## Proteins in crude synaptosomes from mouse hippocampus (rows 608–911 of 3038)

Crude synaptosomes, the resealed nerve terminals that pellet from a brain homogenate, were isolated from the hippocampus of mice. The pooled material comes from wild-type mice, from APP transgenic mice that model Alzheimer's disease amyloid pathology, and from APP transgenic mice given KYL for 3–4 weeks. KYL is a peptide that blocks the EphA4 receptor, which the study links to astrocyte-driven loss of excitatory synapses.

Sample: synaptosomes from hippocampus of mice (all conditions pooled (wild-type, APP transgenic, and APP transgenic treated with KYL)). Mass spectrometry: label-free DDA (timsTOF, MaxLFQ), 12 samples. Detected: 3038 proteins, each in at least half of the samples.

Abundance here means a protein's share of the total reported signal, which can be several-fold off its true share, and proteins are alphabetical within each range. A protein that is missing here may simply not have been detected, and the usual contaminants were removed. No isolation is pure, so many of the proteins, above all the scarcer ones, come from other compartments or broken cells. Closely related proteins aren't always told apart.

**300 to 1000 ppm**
- Pclo – Protein piccolo [Q9QYX7]
- Phgdh – D-3-phosphoglycerate dehydrogenase [Q61753]
- Rgs7 – Regulator of G-protein-signaling 7 [Q80XD3]
- Vcan – Versican core protein [Q62059]

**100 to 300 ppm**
- Abi2 – Abl interactor 2 [P62484]
- Ablim2 – Actin-binding LIM protein 2 [Q8BL65]
- Acaa2 – 3-ketoacyl-CoA thiolase, mitochondrial [Q8BWT1]
- Acad9 – Complex I assembly factor ACAD9, mitochondrial [Q8JZN5]
- Acadm – Medium-chain specific acyl-CoA dehydrogenase, mitochondrial [P45952]
- Acot7 – Cytosolic acyl coenzyme A thioester hydrolase [Q91V12]
- Acsl6 – Long-chain-fatty-acid--CoA ligase 6 [Q91WC3]
- Actg1 – Actin, cytoplasmic 2 [P63260]
- Actn2 – Alpha-actinin-2 [Q9JI91]
- Adam22 – Disintegrin and metalloproteinase domain-containing protein 22 [Q9R1V6]
- Adcy9 – Adenylate cyclase type 9 [P51830]
- Add2 – Beta-adducin [Q9QYB8]
- Add3 – Gamma-adducin [Q9QYB5]
- Adgrl1 – Adhesion G protein-coupled receptor L1 [E9Q3V9]
- Ak4 – Adenylate kinase 4, mitochondrial [Q9WUR9]
- Aldh1l1 – Cytosolic 10-formyltetrahydrofolate dehydrogenase [Q8R0Y6]
- Aldh2 – Aldehyde dehydrogenase, mitochondrial [P47738]
- Aldh3a2 – Aldehyde dehydrogenase family 3 member A2 [P47740]
- Anp32a – Acidic leucine-rich nuclear phosphoprotein 32 family member A [O35381]
- Anxa5 – Annexin A5 [P48036]
- Apmap – Adipocyte plasma membrane-associated protein [Q9D7N9]
- Apool – MICOS complex subunit Mic27 [Q78IK4]
- Arf5 – ADP-ribosylation factor 5 [P84084]
- Arpc3 – Actin-related protein 2/3 complex subunit 3 [Q9JM76]
- Asah1 – Acid ceramidase [Q9WV54]
- Atp4a – Potassium-transporting ATPase alpha chain 1 [Q64436]
- Atp6v1g1 – V-type proton ATPase subunit G 1 [Q9CR51]
- Atp6v1g2 – V-type proton ATPase subunit G 2 [Q9WTT4]
- Bcap31 – B-cell receptor-associated protein 31 [Q61335]
- Bcas1 – Breast carcinoma-amplified sequence 1 homolog [Q80YN3]
- Bcat1 – Branched-chain-amino-acid aminotransferase, cytosolic [P24288]
- Brk1 – Protein BRICK1 [Q91VR8]
- C1qa – Complement C1q subcomponent subunit A [P98086]
- Cacnb1 – Voltage-dependent L-type calcium channel subunit beta-1 [A0A0R4J194]
- Cadm4 – Cell adhesion molecule 4 [Q8R464]
- Cadps – Calcium-dependent secretion activator 1 [Q80TJ1]
- Calu – Calumenin [O35887]
- Camk2d – Calcium/calmodulin-dependent protein kinase [A0A0G2JGS4]
- Cand1 – Cullin-associated NEDD8-dissociated protein 1 [Q6ZQ38]
- Cap1 – Adenylyl cyclase-associated protein 1 [P40124]
- Cap2 – Adenylyl cyclase-associated protein 2 [Q9CYT6]
- Caprin1 – Caprin-1 [Q60865]
- Cct4 – T-complex protein 1 subunit delta [P80315]
- Cdc37 – Hsp90 co-chaperone Cdc37 [Q61081]
- Cdh13 – Cadherin-13 [Q9WTR5]
- Cdkn1b – Cyclin-dependent kinase inhibitor 1B [P46414]
- Chrm1 – Muscarinic acetylcholine receptor M1 [P12657]
- Ckap4 – Cytoskeleton-associated protein 4 [Q8BMK4]
- Clasp2 – CLIP-associating protein 2 [Q8BRT1]
- Clip2 – CAP-Gly domain-containing linker protein 2 [Q9Z0H8]
- Clybl – Citramalyl-CoA lyase, mitochondrial [Q8R4N0]
- Cmc1 – COX assembly mitochondrial protein homolog [Q9CPZ8]
- Cmpk1 – UMP-CMP kinase [Q9DBP5]
- Cnpy2 – Protein canopy homolog 2 [Q9QXT0]
- Cnr1 – Cannabinoid receptor 1 [P47746]
- Coa3 – Cytochrome c oxidase assembly factor 3 homolog, mitochondrial [Q9D2R6]
- Comtd1 – Catechol O-methyltransferase domain-containing protein 1 [Q8BIG7]
- Cops4 – COP9 signalosome complex subunit 4 [O88544]
- Coro1a – Coronin-1A [O89053]
- Cox6b1 – Cytochrome c oxidase subunit 6B1 [P56391]
- Cox6c – Cytochrome c oxidase subunit 6C [Q9CPQ1]
- Cpne4 – Copine-4 [Q8BLR2]
- Cpne7 – Copine-7 [Q0VE82]
- Cpt2 – Carnitine O-palmitoyltransferase 2, mitochondrial [P52825]
- Crmp1 – Crmp1 protein [Q6P1J1]
- Cryab – Alpha-crystallin B chain [P23927]
- Ctbp1 – C-terminal-binding protein 1 [O88712]
- Ctnnd2 – Catenin delta-2 [B7ZNF6]
- Ctsb – Cathepsin B [P10605]
- Cyb5a – Cytochrome b5 [P56395]
- Cyb5b – Cytochrome b5 type B [Q9CQX2]
- Cyb5r3 – NADH-cytochrome b5 reductase 3 [Q9DCN2]
- Dbi – Acyl-CoA-binding protein [P31786]
- Dbt – Lipoamide acyltransferase component of branched-chain alpha-keto acid dehydrogenase complex, mitochondrial [P53395]
- Dctn2 – Dynactin subunit 2 [Q99KJ8]
- Ddah1 – N(G),N(G)-dimethylarginine dimethylaminohydrolase 1 [Q9CWS0]
- Dhrs1 – Dehydrogenase/reductase SDR family member 1 [Q99L04]
- Dlg1 – Disks large homolog 1 [E9Q9H0]
- Dlgap4 – Disks large-associated protein 4 [B1AZP2]
- Dmtn – Dematin [Q9WV69]
- Dmxl2 – DmX-like protein 2 [Q8BPN8]
- Dnm1l – Dynamin-1-like protein [Q8K1M6]
- Dpp10 – Inactive dipeptidyl peptidase 10 [Q6NXK7]
- Dst – Dystonin [S4R1P5]
- Dync1li1 – Cytoplasmic dynein 1 light intermediate chain 1 [Q8R1Q8]
- Dynlrb1 – Dynein light chain roadblock-type 1 [P62627]
- Eci1 – Enoyl-CoA delta isomerase 1, mitochondrial [P42125]
- Eci2 – Enoyl-CoA delta isomerase 2 [Q9WUR2]
- Eef1d – Elongation factor 1-delta [P57776]
- Ehd3 – EH domain-containing protein 3 [Q9QXY6]
- Eif1 – Eukaryotic translation initiation factor 1 [P48024]
- Eif4a1 – Eukaryotic initiation factor 4A-I [P60843]
- Elfn1 – Protein ELFN1 [Q8C8T7]
- Elfn2 – Protein phosphatase 1 regulatory subunit 29 [Q68FM6]
- Epn1 – Epsin-1 [Q80VP1]
- Eps15l1 – Epidermal growth factor receptor substrate 15-like 1 [Q60902]
- Erlin2 – Erlin-2 [Q8BFZ9]
- Ewsr1 – RNA-binding protein EWS [Q61545]
- Ezr – Ezrin [P26040]
- Fahd2a – Oxaloacetate tautomerase Fahd2a, mitochondrial [Q3TC72]
- Fam131b – Protein FAM131B [Q3TY60]
- Farp1 – FERM, ARHGEF and pleckstrin domain-containing protein 1 [F8VPU2]
- Fbxo2 – F-box only protein 2 [Q80UW2]
- Fech – Ferrochelatase, mitochondrial [P22315]
- Fhl1 – Four and a half LIM domains protein 1 [P97447]
- Flot1 – Flotillin-1 [O08917]
- Fxyd6 – FXYD domain-containing ion transport regulator 6 [Q9D164]
- Gabarapl2 – Gamma-aminobutyric acid receptor-associated protein-like 2 [P60521]
- Gdap1l1 – Ganglioside-induced differentiation-associated protein 1-like 1 [Q8VE33]
- Gdi2 – Rab GDP dissociation inhibitor beta [Q61598]
- Gk – Glycerol kinase [Q64516]
- Glo1 – Lactoylglutathione lyase [Q9CPU0]
- Glod4 – Glyoxalase domain-containing protein 4 [Q9CPV4]
- Gna11 – Guanine nucleotide-binding protein subunit alpha-11 [P21278]
- Gna13 – Guanine nucleotide-binding protein subunit alpha-13 [P27601]
- Gnas – Guanine nucleotide-binding protein G(s) subunit alpha isoforms XLas [Q6R0H7]
- Gng3 – Guanine nucleotide-binding protein G(I)/G(S)/G(O) subunit gamma-3 [P63216]
- Golgb1 – Golgi autoantigen, golgin subfamily b, macrogolgin 1 [E9PVZ8]
- Gpd1l – Glycerol-3-phosphate dehydrogenase 1-like protein [Q3ULJ0]
- Gpr158 – Metabotropic glycine receptor [Q8C419]
- Grb2 – Growth factor receptor-bound protein 2 [Q60631]
- Gripap1 – GRIP1-associated protein 1 [A2AEW8]
- Hdlbp – Vigilin [Q8VDJ3]
- Hebp1 – Heme-binding protein 1 [Q9R257]
- Hint1 – Adenosine 5'-monophosphoramidase HINT1 [P70349]
- Hnrnpa2b1 – Heterogeneous nuclear ribonucleoproteins A2/B1 [O88569]
- Hnrnpd – Heterogeneous nuclear ribonucleoprotein D0 [Q60668]
- Hnrnpu – Heterogeneous nuclear ribonucleoprotein U [Q8VEK3]
- Hpcal4 – Hippocalcin-like protein 4 [Q8BGZ1]
- Hprt1 – Hypoxanthine-guanine phosphoribosyltransferase [P00493]
- Hsbp1 – Heat shock factor-binding protein 1 [Q9CQZ1]
- Hsd17b8 – (3R)-3-hydroxyacyl-CoA dehydrogenase [P50171]
- Hsdl1 – Inactive hydroxysteroid dehydrogenase-like protein 1 [Q8BTX9]
- Hspa12a – Heat shock 70 kDa protein 12A [Q8K0U4]
- Hsph1 – Heat shock protein 105 kDa [Q61699]
- Iars2 – Isoleucine--tRNA ligase, mitochondrial [Q8BIJ6]
- Icam5 – Intercellular adhesion molecule 5 [Q60625]
- Idh2 – Isocitrate dehydrogenase [NADP], mitochondrial [P54071]
- Idh3g – Isocitrate dehydrogenase [NAD] subunit gamma 1, mitochondrial [P70404]
- Impa1 – Inositol monophosphatase 1 [O55023]
- Iqsec1 – IQ motif and SEC7 domain-containing protein 1 [A0A1D5RM83]
- Iqsec2 – IQ motif and SEC7 domain-containing protein 2 [Q5DU25]
- Isoc2a – Isochorismatase domain-containing protein 2A [P85094]
- Itfg1 – T-cell immunomodulatory protein [Q99KW9]
- Itm2b – Integral membrane protein 2B [O89051]
- Itm2c – Integral membrane protein 2C [Q91VK4]
- Kiaa0513 – Uncharacterized protein KIAA0513 [Q8R0A7]
- Kif2a – Kinesin-like protein KIF2A [P28740]
- Kif5c – Kinesin heavy chain isoform 5C [P28738]
- L1cam – Neural cell adhesion molecule L1 [A2AFG8]
- Lamp1 – Lysosome-associated membrane glycoprotein 1 [P11438]
- Lamp5 – Lysosome-associated membrane glycoprotein 5 [Q9D387]
- Lamtor1 – Ragulator complex protein LAMTOR1 [Q9CQ22]
- Lancl2 – LanC-like protein 2 [Q9JJK2]
- Lonp1 – Lon protease homolog, mitochondrial [Q8CGK3]
- Lrp1 – Prolow-density lipoprotein receptor-related protein 1 [Q91ZX7]
- Lrpap1 – Alpha-2-macroglobulin receptor-associated protein [P55302]
- Lrpprc – Leucine-rich PPR motif-containing protein, mitochondrial [Q6PB66]
- Lrrc59 – Leucine-rich repeat-containing protein 59 [Q922Q8]
- Mapre3 – Microtubule-associated protein RP/EB family member 3 [Q6PER3]
- Marchf5 – E3 ubiquitin-protein ligase MARCHF5 [Q3KNM2]
- Mcu – Calcium uniporter protein, mitochondrial [Q3UMR5]
- Mff – Mitochondrial fission factor [Q6PCP5]
- Mfn2 – Mitofusin-2 [Q80U63]
- Mgst3 – Glutathione S-transferase 3, mitochondrial [Q9CPU4]
- Micu1 – Calcium uptake protein 1, mitochondrial [Q8VCX5]
- Mif – Macrophage migration inhibitory factor [P34884]
- Mlec – Malectin [Q6ZQI3]
- Mlf2 – Myeloid leukemia factor 2 [Q99KX1]
- Mmut – Methylmalonyl-CoA mutase, mitochondrial [P16332]
- Mtdh – Protein LYRIC [Q80WJ7]
- Mtfp1 – Mitochondrial fission process protein 1 [Q9CRB8]
- Mtx1 – Metaxin-1 [P47802]
- Mtx2 – Metaxin-2 [O88441]
- Myh10 – Myosin-10 [Q3UH59]
- Naca – Nascent polypeptide-associated complex subunit alpha, muscle-specific form [P70670]
- Nadk2 – NAD kinase 2, mitochondrial [Q8C5H8]
- Nap1l1 – Nucleosome assembly protein 1-like 1 [P28656]
- Ndrg1 – Protein NDRG1 [Q62433]
- Ndrg3 – Protein NDRG3 [Q9QYF9]
- Ndufaf2 – NADH dehydrogenase [ubiquinone] 1 alpha subcomplex assembly factor 2 [Q59J78]
- Ndufb11 – NADH dehydrogenase [ubiquinone] 1 beta subcomplex subunit 11, mitochondrial [O09111]
- Ndufs5 – NADH dehydrogenase [ubiquinone] iron-sulfur protein 5 [Q99LY9]
- Necab2 – N-terminal EF-hand calcium-binding protein 2 [Q91ZP9]
- Necap1 – Adaptin ear-binding coat-associated protein 1 [Q9CR95]
- Nlgn1 – Neuroligin-1 [Q99K10]
- Nlgn3 – Neuroligin-3 [Q8BYM5]
- Nmt1 – Glycylpeptide N-tetradecanoyltransferase 1 [O70310]
- Npepps – Puromycin-sensitive aminopeptidase [Q11011]
- Nsfl1c – NSFL1 cofactor p47 [Q9CZ44]
- Ntrk2 – BDNF/NT-3 growth factors receptor [P15209]
- Nucb1 – Nucleobindin-1 [Q02819]
- Oat – Ornithine aminotransferase, mitochondrial [P29758]
- Oxr1 – Oxidation resistance protein 1 [Q4KMM3]
- Pa2g4 – Proliferation-associated protein 2G4 [P50580]
- Pabpc1 – Polyadenylate-binding protein 1 [P29341]
- Pafah1b1 – Platelet-activating factor acetylhydrolase IB subunit beta [P63005]
- Park7 – Parkinson disease protein 7 homolog [Q99LX0]
- Pcbp1 – Poly(rC)-binding protein 1 [P60335]
- Pcmt1 – Protein-L-isoaspartate(D-aspartate) O-methyltransferase [P23506]
- Pdia4 – Protein disulfide-isomerase A4 [P08003]
- Pfkp – ATP-dependent 6-phosphofructokinase, platelet type [Q9WUA3]
- Phyhip – Phytanoyl-CoA hydroxylase-interacting protein [Q8K0S0]
- Pip4k2a – Phosphatidylinositol 5-phosphate 4-kinase type-2 alpha [O70172]
- Pip4k2b – Phosphatidylinositol 5-phosphate 4-kinase type-2 beta [Q80XI4]
- Plec – Plectin [Q9QXS1]
- Plxna1 – Plexin-A1 [P70206]
- Plxna4 – Plexin-A4 [Q80UG2]
- Ppa2 – Inorganic pyrophosphatase 2, mitochondrial [Q91VM9]
- Ppm1e – Protein phosphatase 1E [Q80TL0]
- Ppp1cc – Serine/threonine-protein phosphatase PP1-gamma catalytic subunit [P63087]
- Ppp1r9b – Neurabin-2 [Q6R891]
- Ppp3cb – Serine/threonine-protein phosphatase 2B catalytic subunit beta isoform [P48453]
- Ppt1 – Palmitoyl-protein thioesterase 1 [O88531]
- Praf2 – PRA1 family protein 2 [Q9JIG8]
- Prkar2a – cAMP-dependent protein kinase type II-alpha regulatory subunit [A0A0A6YX73]
- Prxl2a – Peroxiredoxin-like 2A [Q9CYH2]
- Psma1 – Proteasome subunit alpha type-1 [Q9R1P4]
- Psma5 – Proteasome subunit alpha type-5 [Q9Z2U1]
- Ptges3 – Prostaglandin E synthase 3 [Q9R0Q7]
- Ptk2b – Non-specific protein-tyrosine kinase [Q3UDE9]
- Ptprs – Receptor-type tyrosine-protein phosphatase S [B0V2N1]
- Pura – Transcriptional activator protein Pur-alpha [P42669]
- Purb – Transcriptional regulator protein Pur-beta [O35295]
- Pycr2 – Pyrroline-5-carboxylate reductase 2 [Q922Q4]
- Rab2b – Ras-related protein Rab-2B [P59279]
- Rab35 – Ras-related protein Rab-35 [Q6PHN9]
- Rab6b – Ras-related protein Rab-6B [P61294]
- Rack1 – Small ribosomal subunit protein RACK1 [P68040]
- Ran – GTP-binding nuclear protein Ran [P62827]
- Rap1gds1 – Rap1 GTPase-GDP dissociation stimulator 1 [E9Q912]
- Rcn2 – Reticulocalbin-2 [Q8BP92]
- Rhog – Rho-related GTP-binding protein RhoG [P84096]
- Rims1 – Regulating synaptic membrane exocytosis protein 1 [E9PWP6]
- Rmdn3 – Regulator of microtubule dynamics protein 3 [Q3UJU9]
- Rogdi – Protein rogdi homolog [Q3TDK6]
- Rph3a – Rabphilin-3A [P47708]
- Rpl10a – Ribosomal protein [A0A3B2WBL1]
- Rpl11 – Large ribosomal subunit protein uL5 [Q9CXW4]
- Rpl12 – Large ribosomal subunit protein uL11 [P35979]
- Rpl19 – Large ribosomal subunit protein eL19 [P84099]
- Rpl22 – Large ribosomal subunit protein eL22 [P67984]
- Rpl24 – Large ribosomal subunit protein eL24 [Q8BP67]
- Rpl27 – Large ribosomal subunit protein eL27 [P61358]
- Rpl3 – Large ribosomal subunit protein uL3 [P27659]
- Rpl7 – Large ribosomal subunit protein uL30 [P14148]
- Rps11 – Small ribosomal subunit protein uS17 [P62281]
- Rps14 – Small ribosomal subunit protein uS11 [P62264]
- Rps2 – Small ribosomal subunit protein uS5 [P25444]
- Rps20 – Small ribosomal subunit protein uS10 [P60867]
- Rrbp1 – Ribosome-binding protein 1 [Q99PL5]
- Rtcb – RNA-splicing ligase RtcB homolog [Q99LF4]
- Sacm1l – Phosphatidylinositol-3-phosphatase SAC1 [Q9EP69]
- Scai – Protein SCAI [Q8C8N2]
- Scg2 – Secretogranin-2 [Q03517]
- Scn2a – Sodium channel protein type 2 subunit alpha [B1AWN6]
- Scp2 – Sterol carrier protein 2 [P32020]
- Scrn1 – Secernin-1 [Q9CZC8]
- Sdc4 – Syndecan-4 [O35988]
- Septin4 – Septin-4 [P28661]
- Septin9 – Septin-9 [Q80UG5]
- Sh3glb2 – Endophilin-B2 [Q8R3V5]
- Shank2 – SH3 and multiple ankyrin repeat domains protein 2 [Q80Z38]
- Shisa6 – Protein shisa-6 [Q3UH99]
- Slc16a1 – Monocarboxylate transporter 1 [P53986]
- Slc25a18 – Mitochondrial glutamate carrier 2 [Q9DB41]
- Slc27a1 – Long-chain fatty acid transport protein 1 [Q60714]
- Slc2a1 – Solute carrier family 2, facilitated glucose transporter member 1 [P17809]
- Snap47 – Synaptosomal-associated protein 47 [Q8R570]
- Snap91 – Clathrin coat assembly protein AP180 [Q61548]
- Snd1 – Staphylococcal nuclease domain-containing protein 1 [Q78PY7]
- Snx5 – Sorting nexin-5 [Q9D8U8]
- Sorbs1 – Sorbin and SH3 domain-containing protein 1 [A0A286YCI8]
- Sptb – Spectrin beta chain [Q3UGX2]
- Src – Proto-oncogene tyrosine-protein kinase Src [P05480]
- Stau2 – Double-stranded RNA-binding protein Staufen homolog 2 [Q8CJ67]
- Stmn1 – Stathmin [P54227]
- Stoml2 – Stomatin-like protein 2, mitochondrial [Q99JB2]
- Stxbp6 – Syntaxin-binding protein 6 [Q8R3T5]
- Sumo2 – Small ubiquitin-related modifier 2 [P61957]
- Syncrip – Heterogeneous nuclear ribonucleoprotein Q [Q7TMK9]
- Taldo1 – Transaldolase [Q93092]
- Tf – Serotransferrin [Q921I1]
- Timm17b – Mitochondrial import inner membrane translocase subunit Tim17-B [Q9Z0V7]
- Tkt – Transketolase [P40142]
- Tmed10 – Transmembrane emp24 domain-containing protein 10 [Q9D1D4]
- Tom1l2 – TOM1-like protein 2 [Q5SRX1]
- Tomm22 – Mitochondrial import receptor subunit TOM22 homolog [Q9CPQ3]
- Tomm40 – Mitochondrial import receptor subunit TOM40 homolog [Q9QYA2]
- Tpm1 – Tropomyosin alpha-1 chain [G5E8R0]
- Ttyh1 – Protein tweety homolog 1 [Q9D3A9]
- Unc13a – Protein unc-13 homolog A [Q4KUS2]
- Unc5a – Netrin receptor UNC5A [Q8K1S4]
- Usp5 – Ubiquitin carboxyl-terminal hydrolase 5 [P56399]
- Vars1 – Valine--tRNA ligase [Q9Z1Q9]
- Vcam1 – Vascular cell adhesion protein 1 [P29533]
- Vti1b – Vesicle transport through interaction with t-SNAREs 1B homolog [Q91XH6]
- Wdr1 – WD repeat-containing protein 1 [O88342]
- Wdr37 – WD repeat-containing protein 37 [Q8CBE3]
- Wipf3 – WAS/WASL-interacting protein family member 3 [P0C7L0]